# Proteome of human iPSC-derived midbrain dopaminergic neurons from healthy donors (1 to 244 of 6367)

Induced pluripotent stem cells from three healthy donors were patterned toward ventral midbrain floor plate with dual SMAD inhibition, SHH, FGF8 and WNT activation. Progenitors from the donors were then pooled in equal numbers and matured to day 60 of differentiation with BDNF, GDNF, TGF-β3, ascorbate, cAMP and a Notch inhibitor. These cultures served as the healthy reference in a study of sporadic progressive supranuclear palsy, a 4R tauopathy.

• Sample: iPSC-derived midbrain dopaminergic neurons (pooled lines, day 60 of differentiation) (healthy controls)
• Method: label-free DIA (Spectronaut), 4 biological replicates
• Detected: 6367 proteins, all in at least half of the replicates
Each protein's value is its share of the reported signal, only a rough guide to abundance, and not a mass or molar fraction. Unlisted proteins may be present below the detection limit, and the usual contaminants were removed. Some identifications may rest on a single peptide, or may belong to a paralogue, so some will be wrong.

• GAP43 | 1.2%
• TUBB | 1.1%
• VIM | 0.95%
• TUBB2B | 0.85%
• YWHAZ | 0.78%
• GAPDH | 0.7%
• PTMA | 0.64%
• PSAP | 0.63%
• CALM1/CALM2/CALM3 | 0.62%
• BASP1 | 0.62%
• ENO1 | 0.6%
• CFL1 | 0.6%
• DPYSL2 | 0.59%
• YWHAG | 0.58%
• UCHL1 | 0.55%
• ACTG1 | 0.55%
• TUBB2A | 0.51%
• PPIA | 0.48%
• SCG2 | 0.46%
• PGK1 | 0.46%
• PKM | 0.45%
• DPYSL3 | 0.44%
• ALDOA | 0.44%
• LGALS1 | 0.43%
• HSP90B1 | 0.42%
• LDHA | 0.41%
• PFN1 | 0.41%
• HSPE1 | 0.4%
• MAP1B | 0.39%
• INA | 0.39%
• TPI1 | 0.36%
• HSPA8 | 0.35%
• RPL11 | 0.35%
• STMN1 | 0.34%
• HSP90AA1 | 0.33%
• TXN | 0.33%
• TMSB10 | 0.32%
• VGF | 0.31%
• MDH2 | 0.3%
• YWHAE | 0.3%
• YWHAQ | 0.3%
• ATP5F1A | 0.29%
• GSTP1 | 0.28%
• ACTB | 0.28%
• H4C1 | 0.28%
• ATP5F1B | 0.28%
• PRDX2 | 0.28%
• MARCKS | 0.27%
• SERPINH1 | 0.27%
• TMSB4X | 0.26%
• MDH1 | 0.25%
• RAN | 0.25%
• HSPA5 | 0.25%
• SOD1 | 0.25%
• PEBP1 | 0.24%
• HSP90AB1 | 0.24%
• YWHAH | 0.24%
• TRAP1 | 0.24%
• CKB | 0.24%
• LDHB | 0.24%
• CRMP1 | 0.23%
• ENO2 | 0.23%
• EEF2 | 0.22%
• CALR | 0.21%
• SCARB2 | 0.21%
• CTSB | 0.21%
• PRPH | 0.21%
• HSPD1 | 0.21%
• TUBB3 | 0.21%
• PRDX1 | 0.21%
• PPIB | 0.21%
• GDI1 | 0.2%
• VAT1 | 0.2%
• RTN4 | 0.2%
• YWHAB | 0.2%
• PGAM1 | 0.19%
• HNRNPK | 0.19%
• PRDX5 | 0.19%
• PKLR | 0.19%
• MAPT | 0.18%
• TUBB4B | 0.18%
• ERP29 | 0.18%
• PDIA3 | 0.18%
• PTMS | 0.18%
• GNAO1 | 0.18%
• ANXA2 | 0.18%
• CANX | 0.18%
• LAMP1 | 0.17%
• PGRMC1 | 0.16%
• HNRNPA2B1 | 0.16%
• ANXA5 | 0.16%
• RAB35 | 0.16%
• EEF1G | 0.16%
• MIF | 0.16%
• ARHGDIA | 0.16%
• PCSK1 | 0.15%
• NCAM1 | 0.15%
• SLC25A3 | 0.15%
• DSTN | 0.15%
• FSCN1 | 0.15%
• UBA1 | 0.15%
• RPLP2 | 0.15%
• DPYSL5 | 0.15%
• PRKCSH | 0.14%
• ATP1B1 | 0.14%
• CLTC | 0.14%
• CCT8 | 0.14%
• MARCKSL1 | 0.14%
• VAT1L | 0.14%
• FKBP10 | 0.14%
• HEXB | 0.14%
• PARK7 | 0.14%
• DCX | 0.14%
• P4HB | 0.14%
• CLIC1 | 0.13%
• RAB7A | 0.13%
• PLD3 | 0.13%
• GPI | 0.13%
• CYCS | 0.13%
• PDIA6 | 0.13%
• HNRNPD | 0.13%
• CADM3 | 0.13%
• PRDX6 | 0.13%
• EDIL3 | 0.12%
• PGD | 0.12%
• COL1A1 | 0.12%
• TKT | 0.12%
• PDIA4 | 0.12%
• GDI2 | 0.12%
• TUBB6 | 0.12%
• RTN3 | 0.12%
• SNAP23 | 0.12%
• HSP90AB2P | 0.12%
• CS | 0.12%
• PAFAH1B3 | 0.12%
• CTSD | 0.12%
• FABP5 | 0.12%
• GOT2 | 0.11%
• RTN1 | 0.11%
• TPM4 | 0.11%
• EEF1B2 | 0.11%
• S100A11 | 0.11%
• ALDOC | 0.11%
• VCP | 0.11%
• ATP1A3 | 0.11%
• COL6A3 | 0.11%
• PALM | 0.11%
• CSTB | 0.11%
• LRP1 | 0.11%
• GNB1 | 0.11%
• SPTAN1 | 0.11%
• LMNA | 0.11%
• MDN1 | 0.1%
• PRDX3 | 0.1%
• HSPA9 | 0.1%
• H1-4 | 0.1%
• PCBP1 | 0.1%
• SNCG | 0.098%
• FLNA | 0.097%
• NCL | 0.097%
• ACOT7 | 0.096%
• ATP5F1C | 0.096%
• VAMP2 | 0.096%
• SLC25A5 | 0.095%
• COL14A1 | 0.095%
• RBP1 | 0.095%
• STIP1 | 0.094%
• PTGES3 | 0.094%
• AKAP12 | 0.093%
• BSG | 0.092%
• CNN3 | 0.092%
• PRKAR1A | 0.091%
• PFN2 | 0.091%
• SYP | 0.091%
• IDH1 | 0.089%
• RAB3C | 0.089%
• CCT3 | 0.088%
• HNRNPM | 0.088%
• STXBP1 | 0.088%
• H3C1/H3-3A/H3-4/… | 0.087%
• NPM1 | 0.087%
• CIRBP | 0.087%
• NIPSNAP1 | 0.087%
• DYNC1H1 | 0.086%
• ARF4 | 0.086%
• PPP2R1A | 0.086%
• HSPA1A/HSPA1B | 0.085%
• GNS | 0.085%
• RPS3 | 0.083%
• TAGLN2 | 0.083%
• ATP6V0D1 | 0.083%
• ACO2 | 0.083%
• TUFM | 0.082%
• PHB1 | 0.082%
• LAMP2 | 0.081%
• ACAT2 | 0.081%
• NEFL | 0.081%
• MAP2 | 0.08%
• PRCP | 0.08%
• ATP5PO | 0.08%
• CDC42 | 0.08%
• TBCA | 0.08%
• CALU | 0.079%
• ADH5 | 0.079%
• FDPS | 0.079%
• TALDO1 | 0.078%
• MAP4 | 0.078%
• ATP5PD | 0.077%
• MYL6 | 0.077%
• MAOA | 0.077%
• C1QBP | 0.076%
• RPLP1 | 0.076%
• ENTPD6 | 0.076%
• RPS28 | 0.075%
• PLEC | 0.075%
• SRSF3 | 0.075%
• KRT8 | 0.075%
• HMGCS1 | 0.075%
• CXADR | 0.075%
• RCN1 | 0.075%
• DYNLL1 | 0.074%
• ATP6V1A | 0.074%
• CAPZB | 0.074%
• CCT6A | 0.074%
• GLO1 | 0.073%
• RAB14 | 0.073%
• SFPQ | 0.072%
• RPS18 | 0.071%
• SEPTIN7 | 0.071%
• ATP4A | 0.071%
• CKAP4 | 0.071%
• RPS7 | 0.07%
• RPSA | 0.07%
• HSPB1 | 0.07%
• NUTF2 | 0.069%
• NEFM | 0.069%
• IDH2 | 0.069%
• XRCC6 | 0.069%
• DDOST | 0.069%
• FASN | 0.068%
• H1-2 | 0.068%
• RPS19 | 0.067%
• LSAMP | 0.067%
• AHCY | 0.067%

Cytoskeletal proteins and markers of growing, immature neurons rank near the top: several tubulins, GAP43, BASP1, STMN1, DPYSL2/3, alpha-internexin and UCHL1. Secretory granule proteins SCG2 and VGF and glycolytic enzymes are also prominent. Abundant vimentin suggests the cultures still hold progenitor or non-neuronal cells alongside neurons. Values are each protein's share of total signal, not absolute amounts. The four replicates are separate differentiations of the same pooled cells from three donors, not separate individuals.